**tob55 Mitochondrial outer membrane beta-barrel protein Tob55, Neurospora crassa**

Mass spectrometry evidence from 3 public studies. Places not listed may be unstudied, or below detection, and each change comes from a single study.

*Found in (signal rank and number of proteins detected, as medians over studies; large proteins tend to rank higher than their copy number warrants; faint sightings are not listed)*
conidia; no. 1000 of 3600 (1 study)
cultured cells; no. 1300 of 3200 (2 studies, 1200 to 1400)
mycelium; no. 1500 of 3600 (1 study)